## LGALS7 – Galectin-7, Homo sapiens

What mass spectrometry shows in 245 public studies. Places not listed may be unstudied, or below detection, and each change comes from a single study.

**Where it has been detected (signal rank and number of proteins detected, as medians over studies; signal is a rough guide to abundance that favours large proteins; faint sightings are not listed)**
• epidermis of skin equivalent	no. 5 of 3700 (1 study)
• skin organoid epidermis	no. 8 of 7100 (1 study)
• limbal epithelial stem cells	no. 9 of 4100 (1 study)
• organotypic epidermis	no. 18 of 6700 (1 study)
• stratum corneum	no. 19 of 3500 (1 study)
• epidermal keratinocytes	no. 21 of 2900 (3 studies, 2 to 380)
• skin dermal-epidermal junction	no. 12 of 920 (1 study)
• melanoma tumor	no. 24 of 2700 (1 study)
• epidermis	no. 19 of 1400 (6 studies, 7 to 42)
• head and neck squamous cell carcinoma tumor	no. 56 of 9200 (1 study)
• outer foreskin	no. 15 of 600 (1 study)
• inner foreskin	no. 15 of 580 (1 study)
• WaGa cells (Homo sapiens with Merkel cell polyomavirus)	no. 42 of 4200 (1 study)
• esophageal epithelium	no. 34 of 2500 (1 study)
• oral squamous cell carcinoma	no. 47 of 4600 (1 study)
• skin	no. 34 of 1800 (17 studies, middle half 16 to 64)
• buccal epithelial cells	no. 22 of 440 (1 study)
• bronchial epithelial cells (Homo sapiens with Severe acute respiratory syndrome-related coronavirus)	no. 79 of 5400 (1 study)
• gingiva	no. 45 of 1400 (1 study)
• bronchial epithelial cells (Homo sapiens with Severe acute respiratory syndrome coronavirus 2)	no. 87 of 5400 (1 study)
• bronchial epithelial cells	no. 78 of 3700 (3 studies, 69 to 130)
• melanoma	no. 130 of 6100 (2 studies, 12 to 240)
• hair shaft	no. 34 of 440 (3 studies, 26 to 50)
• dermis	no. 89 of 2300 (3 studies, 22 to 260)
• alveolar type 2 epithelial cells	no. 100 of 2600 (1 study)
• esophagus	no. 100 of 2800 (6 studies, 21 to 260)
• gastric tumor stroma	no. 88 of 1500 (1 study)
• cervix	no. 48 of 460 (1 study)
• oral squamous cell carcinoma tissue	no. 99 of 1700 (1 study)
• intracranial artery	no. 52 of 420 (1 study)
• naive B cells	no. 110 of 1800 (1 study)
• inner limiting membrane	no. 72 of 670 (1 study)
• gastric tumor tissue	no. 110 of 1500 (1 study)
• saliva (microbial community with Homo sapiens)	no. 100 of 1200 (2 studies, 86 to 120)
• epithelium overlying fibroblastic foci	no. 140 of 2500 (1 study)
• alveoli	no. 120 of 1400 (1 study)
• gingival crevicular fluid (Homo sapiens with microbial community)	no. 160 of 2500 (1 study)
• air-liquid interface bronchial epithelial cultures (Homo sapiens with Rhinovirus C)	no. 150 of 1900 (1 study)
• sputum	no. 150 of 1800 (3 studies, 110 to 650)
• nasal epithelium ALI culture (Homo sapiens with Severe acute respiratory syndrome coronavirus 2)	no. 240 of 4300 (1 study)
• small airway	no. 190 of 2600 (1 study)
• nasal epithelium ALI culture	no. 270 of 4300 (1 study)
• nasal secretions	no. 160 of 1400 (1 study)
• skin epidermis	no. 69 of 240 (1 study)
• endometrial organoids	no. 160 of 1100 (1 study)
• keratinocytes	no. 310 of 4100 (6 studies, 73 to 1100)
• honeycomb cyst airway	no. 300 of 3500 (1 study)
• epiretinal membrane	no. 180 of 1200 (1 study)
• tumor interstitial fluid	no. 190 of 1400 (2 studies, 180 to 210)
• anus	no. 280 of 2600 (1 study)
• gastric tumor tissue immune cells	no. 230 of 1600 (1 study)
• B cells	no. 250 of 2000 (1 study)
• arterial media	no. 160 of 670 (1 study)
• cerebral arteries	no. 130 of 430 (1 study)
• skin tumor	no. 520 of 6500 (1 study)
• dental plaque (microbial community with Homo sapiens)	no. 340 of 2500 (1 study)
• dermal interstitial fluid	no. 250 of 1300 (1 study)
• SCC-25 cells	no. 410 of 3300 (1 study)
• transplanted colon organoids	no. 550 of 4700 (1 study)
• tubulointerstitium	no. 290 of 1300 (1 study)
• HaCaT cells	no. 390 of 2300 (8 studies, middle half 240 to 560)
• intermediate monocytes	no. 530 of 4100 (1 study)
• skeletal muscle interstitial fluid	no. 180 of 380 (1 study)
• HGEK-16 gingival keratinocytes (Homo sapiens with Aggregatibacter aphrophilus)	no. 560 of 3300 (1 study)
• saliva	no. 270 of 790 (9 studies, middle half 210 to 290)
• uterine fluid	no. 480 of 2400 (1 study)
• HGEK-16 gingival keratinocytes (Homo sapiens with Aggregatibacter actinomycetemcomitans)	no. 570 of 3300 (1 study)
• HGEK-16 gingival keratinocytes (Homo sapiens with Aggregatibacter aphrophilus with Aggregatibacter actinomycetemcomitans)	no. 580 of 3300 (1 study)
• Purkinje cells	no. 620 of 3400 (1 study)
• pancreatic stroma	no. 490 of 2000 (1 study)
• HGEK-16 gingival keratinocytes	no. 610 of 3100 (1 study)
• urine	no. 520 of 2000 (5 studies, 160 to 1200)
• colon goblet cells	no. 970 of 6800 (1 study)
• aqueous humor	no. 390 of 1100 (3 studies, 120 to 780)
• sweat	no. 360 of 920 (2 studies, 350 to 370)
• intestinal organoid monolayers (Homo sapiens with microbial community)	no. 1000 of 6300 (1 study)
• ocular surface	no. 500 of 1600 (1 study)
• amnion	no. 660 of 2100 (1 study)
• neuroblastoma cells	no. 430 of 800 (1 study)
• vagina (microbial community with Homo sapiens)	no. 350 of 520 (1 study)
• rectal cancer	no. 1000 of 4000 (1 study)
• iPSC-derived dopaminergic neurons	no. 1500 of 8800 (1 study)
• fibroblastic foci	no. 780 of 2000 (2 studies, 650 to 900)
• N/TERT-1 keratinocytes	no. 1400 of 6900 (1 study)
• soleus muscle	no. 1100 of 3600 (1 study)
• gingival crevicular fluid	no. 530 of 880 (1 study)
• CHP-212 cells	no. 800 of 1900 (1 study)
• colon organoids	no. 1600 of 7500 (1 study)
• type 1 skeletal muscle fibers	no. 820 of 1900 (1 study)
• tear fluid	no. 980 of 2700 (6 studies, 490 to 1400)
• glomeruli	no. 600 of 1000 (4 studies, 100 to 2700)
• glomerulus	no. 810 of 1600 (4 studies, 240 to 1200)
• amniotic fluid cells	no. 870 of 1800 (3 studies, 630 to 950)
• pancreatic duct-like organoids	no. 1400 of 4200 (1 study)
• T cells	no. 1300 of 3600 (2 studies, 200 to 2400)
• maternal-fetal contact region	no. 760 of 1200 (1 study)
• kidney tubules	no. 1600 of 5000 (1 study)
• tear fluid and conjunctival cells	no. 750 of 1100 (1 study)
• type 2 skeletal muscle fibers	no. 1000 of 1900 (1 study)
• mature scar	no. 890 of 1400 (1 study)
• ventricular zone	no. 1200 of 2600 (1 study)
• exocrine pancreas parenchyma	no. 1200 of 2500 (1 study)
• skeletal muscle fibers	no. 1300 of 2700 (2 studies, 1200 to 1400)
• sperm	no. 1700 of 3800 (2 studies, 860 to 2600)
• IMR-90 cells	no. 2400 of 7500 (1 study)
• cardiac fibroblasts	no. 1800 of 3900 (1 study)
• SUIT-2.028 cells	no. 1200 of 1700 (1 study)
• prostate cancer cells	no. 1300 of 2000 (1 study)
• granulosa cells	no. 2000 of 4600 (3 studies, 1700 to 2300)
• endometrium	no. 1900 of 4000 (1 study)
• breast tumor	no. 2000 of 4400 (4 studies, 56 to 4700)
• craniopharyngioma	no. 2000 of 3600 (1 study)
• pheochromocytoma cells	no. 2000 of 3600 (1 study)
• heart	no. 2300 of 4400 (2 studies, 2000 to 2600)
• white matter	no. 1800 of 2600 (1 study)
• cortical plate	no. 1800 of 2600 (1 study)
• bronchoalveolar lavage fluid	no. 2100 of 3200 (2 studies, 1000 to 3100)
• bone marrow stromal stem cells	no. 2200 of 3700 (1 study)
• lung	no. 3500 of 8800 (1 study)
• skull	no. 2100 of 3300 (1 study)
• tonsil	no. 2200 of 3600 (2 studies, 1200 to 3300)
• breast	no. 3200 of 7300 (1 study)
• liver sinusoidal endothelial cells	no. 3200 of 6800 (1 study)
• choroid plexus organoids	no. 3100 of 6300 (1 study)
• bile duct	no. 2700 of 4600 (1 study)
• substantia nigra	no. 2900 of 5200 (1 study)
• pleura	no. 3100 of 5500 (1 study)
• H441 cells	no. 3800 of 7600 (1 study)
• iPSC-derived endothelial cells	no. 3600 of 6700 (1 study)
• MCF10A cells	no. 3900 of 7300 (4 studies, 1600 to 6100)
• U937 cells	no. 3300 of 5100 (2 studies, 2400 to 4300)
• hepatocytes	no. 3400 of 5100 (1 study)
• trophectoderm-like cells	no. 4500 of 8600 (1 study)
• SW620 cells	no. 4100 of 7200 (1 study)
• induced pluripotent stem cells	no. 4200 of 7300 (1 study)
• exocrine pancreas	no. 4000 of 6700 (1 study)
• pancreas	no. 4000 of 6300 (2 studies, 3900 to 4100)
• HCT116 cells	no. 3800 of 5600 (2 studies, 3700 to 3900)
• HepG2 cells	no. 4100 of 6600 (2 studies, 2600 to 5700)
• cardiac organoids	no. 4100 of 6600 (1 study)
• dermal microvascular endothelial cells	no. 4200 of 6500 (1 study)
• LS1034 cells	no. 4900 of 7900 (1 study)
• iPSC-derived astrocytes (Homo sapiens with JC polyomavirus)	no. 4900 of 7600 (1 study)
• pancreatic islets	no. 4800 of 6900 (1 study)
• cultured cancer cells	no. 5700 of 8300 (1 study)
• SW480 cells	no. 5900 of 8500 (2 studies, 5500 to 6300)
• HT-29 cells	no. 6300 of 9400 (2 studies, 5900 to 6800)

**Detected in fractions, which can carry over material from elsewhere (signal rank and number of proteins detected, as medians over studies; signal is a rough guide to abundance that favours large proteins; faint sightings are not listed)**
• skin, amyloid fibril extract	no. 9 of 1900 (1 study)
• skin, soluble ECM extract	no. 21 of 700 (1 study)
• skin, cellular extract	no. 69 of 1500 (1 study)
• keratinocytes, culture medium	no. 96 of 1600 (1 study)
• colorectal cancer organoids, culture medium	no. 190 of 3700 (1 study)
• NALM-6 cells, SMA-resistant membranes	no. 79 of 580 (1 study)
• stromal vascular fraction, extracellular vesicles	no. 85 of 390 (1 study)
• N/TERT keratinocytes, cell surface	no. 250 of 2800 (1 study)
• A549 cells, late endosomes (Homo sapiens with Influenza A virus)	no. 410 of 7200 (1 study)
• CD4+ T cells, cell surface	no. 100 of 420 (1 study)
• K562 cells, SMA-resistant membranes	no. 140 of 710 (1 study)
• salivary pellicle, pellicle	no. 130 of 430 (1 study)
• A549 cells, early endosomes (Homo sapiens with Influenza A virus)	no. 550 of 7400 (1 study)
• bronchial epithelial cells, mucus	no. 410 of 4000 (1 study)
• urine, extracellular vesicles	no. 260 of 1500 (3 studies, 83 to 470)
• HEK293 cells, Sarkosyl-soluble fraction	no. 410 of 3300 (1 study)
• Jurkat cells, SMA-resistant membranes	no. 330 of 1500 (1 study)
• plasma cells, cell surface	no. 510 of 3500 (1 study)
• OMM2.5 cells, extracellular vesicles	no. 390 of 1600 (1 study)
• HL-60 cells, SMA-resistant membranes	no. 400 of 1400 (1 study)
• nasal epithelial cells, mucus	no. 690 of 4000 (1 study)
• HUVEC, extracellular matrix deposit	no. 500 of 1700 (1 study)
• PC-3 cells, extracellular vesicles	no. 810 of 3600 (1 study)
• LNCaP cells, extracellular vesicles	no. 850 of 3800 (1 study)
• LS1034 cells, culture medium	no. 1300 of 5700 (1 study)
• SW480 cells, culture medium	no. 1300 of 5100 (1 study)

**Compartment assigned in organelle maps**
• cytosol	SGBS preadipocytes, HaCaT cells

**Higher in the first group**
• day 13 vs day 7 of culture, cells from healthy lungs [primary human alveolar type 2 epithelial cells cultured in decellularized human lung slices (newly synthesized proteins)]: 5.6× (n=5)
• HIV-1 and SARS-CoV-2 co-infection vs mock [primary human brain astrocytes cultured from healthy cortical tissue]: 1.5× (n=3)
• SARS-CoV-2 infection (24 h) vs mock [human Calu-3 cells]: 2.2× (n=3)
• conditioned medium from UVA-irradiated NHEK vs from non-irradiated NHEK [human HaCaT keratinocyte cell line]: 2.9× (n=7)
• V8 protease (24 h) vs vehicle control [culture medium of human HaCaT keratinocytes]: 1.5× (n=5)
• pro-fibrotic conditions (no bFGF, higher seeding density) vs control (bFGF) [decellularized extracellular matrix deposited by iPSC-derived cardiac fibroblasts]: 2.4× (n=3)
• passage 0 vs day 17 of differentiation [human induced pluripotent stem cells differentiated into keratinocytes in culture]: 4.5× (n=5)
• idiopathic pulmonary fibrosis vs non-ILD control [insoluble ECM fraction of human lung tissue]: 25× (n=5)
• squamous cell carcinoma vs adenocarcinoma [early-stage non-small cell lung cancer tumours]: 2.9× (n=32)
• squamous cell carcinoma vs adenocarcinoma [primary non-small cell lung tumours from patients]: 12× (n=24)
• IGF1 supplementation vs none, day 5 of differentiation [primary human myotubes differentiated in culture from skeletal muscle myoblasts in serum-free medium]: 1.9× (n=4)
• day 10 vs day 1 of differentiation, without IGF1 [primary human myotubes differentiated in culture from skeletal muscle myoblasts in serum-free medium]: 4.8× (n=4)
• day 10 vs day 1 of differentiation, with IGF1 [primary human myotubes differentiated in culture from skeletal muscle myoblasts in serum-free medium]: 7.8× (n=4)
• chemotherapy vs DMSO [human SW620 colorectal adenocarcinoma cells expressing HLA-A*03:01]: 1.6× (n=3)
• Nutlin-3a (24 h) vs DMSO, in parental cells [human U2OS osteosarcoma cells]: 6.9× (n=10)
• Nutlin-3a (24 h) vs DMSO, in RFX7 knock-out cells [human U2OS osteosarcoma cells]: 1.9× (n=10)

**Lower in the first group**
• triple-negative breast tumor vs matched adjacent non-tumor tissue [surgically resected breast tissue from patients with triple-negative breast cancer]: 3.4× (n=9)
• active eosinophilic esophagitis vs controls without active disease [esophageal biopsies from people]: 1.7× (n=15)
• Barrett's esophagus vs normal esophagus [esophageal biopsies from humans]: 18× (n=5)
• lesional vs non-lesional skin of psoriasis patients [laser-microdissected inner epidermis (excluding stratum corneum) of human skin biopsies]: 1.9× (n=8)
• lesional psoriasis skin vs healthy control skin [laser-microdissected inner epidermis (excluding stratum corneum) of human skin biopsies]: 2.3× (n=8)
• hepatocellular carcinoma vs intrahepatic cholangiocarcinoma on normal liver [fresh-frozen tumour tissue from patients with liver or bile duct cancers]: 2.5× (n=6)
• lung adenocarcinoma vs squamous cell carcinoma [formalin-fixed paraffin-embedded non-small cell lung cancer tissue]: 21× (n=14)
• psoriatic lesional skin vs healthy skin [skin biopsies of human volunteers and psoriasis patients]: 1.6× (n=5)
• lesional vs normally looking skin of psoriasis patients [skin biopsies of human volunteers and psoriasis patients]: 1.6× (n=5)
• 2 days after wounding vs 1 day after wounding [full-thickness skin biopsies from leg wounds of healthy older adults]: 2× (n=14)
• 7 days after wounding vs 1 day after wounding [full-thickness skin biopsies from leg wounds of healthy older adults]: 2.1× (n=14)
• DON plus prostratin vs untreated [human U937 promonocytic cells]: 1.4× (n=3)

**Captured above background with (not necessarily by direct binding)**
• CD9-TurboID vs cytosolic TurboID, 30 min biotin [streptavidin pull-downs of biotinylated proteins from CD9-knockout human A549 lung epithelial cells]: quantified only in CD9 uninfected 30 min (n=3)
• CD9-TurboID vs cytosolic TurboID, 60 min biotin [streptavidin pull-downs of biotinylated proteins from CD9-knockout human A549 lung epithelial cells]: quantified only in CD9 uninfected 60 min (n=3)
• CD9-TurboID vs cytosolic TurboID, 240 min biotin [streptavidin pull-downs of biotinylated proteins from CD9-knockout human A549 lung epithelial cells]: quantified only in CD9 uninfected 240 min (n=3)
• HUWE1 pull-down vs IgG control, HUWE1-WT cells [immunoprecipitates from human HCT116 cells with the wild-type HUWE1 cysteine re-introduced at the endogenous locus]: quantified only in WT HUWE1 IP (n=3)
• CPOX-HA pull-down vs mock [anti-HA pull-downs from human HEK293 cells]: quantified only in CPOX-HA (n=4)
• APEX2-HspB2 with equimolar HspB3 vs APEX2-NLS control [streptavidin pull-downs of biotinylated proteins from human HEK293T cells]: quantified only in HspB2 + HspB3 equimolar (n=2)
• EMC1-myc (Bpa variants) pull-down vs empty vector control [anti-myc pull-downs from human HEK293T cells]: 4.3× (n=4)

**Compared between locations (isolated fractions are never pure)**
• immune-enriched vs tumor-enriched cellular neighborhood [archival FFPE triple-negative breast cancer tissue, laser-microdissected cellular neighborhoods]: 3.8× higher (n=4)
• isolated cerebral vessels vs bulk cortical tissue [cortical brain tissue of healthy adult humans]: 17× higher (n=4)
• cultured fibroblasts vs cultured keratinocytes [Homo sapiens]: quantified only in keratinocytes (n=5)
• dermal interstitial fluid vs blood plasma [Homo sapiens]: 77× higher (n=5)
• fibroblastic foci vs IPF alveoli [laser-capture microdissected formalin-fixed lung tissue from humans]: 4.7× lower (n=12)
• PC3 vs 22RV1 cells, both vehicle controls in full medium [Homo sapiens]: 10× lower (n=2)
• SCC-25 cells vs HSC-6 cells [Homo sapiens]: quantified only in SCC-25 (n=3)